## Felis catus RALA RAS like proto-onco A

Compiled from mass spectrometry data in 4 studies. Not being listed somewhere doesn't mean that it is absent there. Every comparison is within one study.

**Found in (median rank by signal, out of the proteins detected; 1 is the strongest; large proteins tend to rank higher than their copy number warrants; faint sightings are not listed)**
  connective tissue — no. 380 of 1800 (1 study)
  oocytes — no. 560 of 3200 (1 study)
  blood serum — no. 690 of 1600 (1 study)
  skeletal muscle — no. 880 of 2100 (1 study)
  renal medulla — no. 970 of 2400 (1 study)
  renal cortex — no. 1100 of 2600 (1 study)